acp-1 – Putative acid phosphatase 1, Caenorhabditis elegans [Q23534]

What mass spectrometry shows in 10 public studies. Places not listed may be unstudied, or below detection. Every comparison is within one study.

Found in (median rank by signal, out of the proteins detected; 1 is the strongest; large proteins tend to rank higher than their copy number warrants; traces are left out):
• whole organism; rank 860 of 5100 (3 studies, 85 to 1100)
• whole animal; rank 1200 of 5500 (2 studies, 1100 to 1400)
• whole body; rank 1900 of 5100 (4 studies, 1500 to 2700)
• L4 larva; rank 3100 of 6000 (1 study)